## Uncharacterized protein (SSHG_00791), Streptomyces albus [D6BAG2]

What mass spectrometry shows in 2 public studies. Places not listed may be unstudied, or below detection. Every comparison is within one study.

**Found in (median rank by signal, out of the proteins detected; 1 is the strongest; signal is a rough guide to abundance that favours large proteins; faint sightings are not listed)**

- cultured cells [rank 800 of 2200 (1 study)]

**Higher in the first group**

- 1 copy of CYP119 vs control strain without CYP119, in Streptomyces albus cultures grown in test tubes for 1 day: 3.7-fold (n=6)
- 3 copies of CYP119 vs control strain without CYP119, in Streptomyces albus cultures grown in test tubes for 1 day: 3.8-fold (n=6)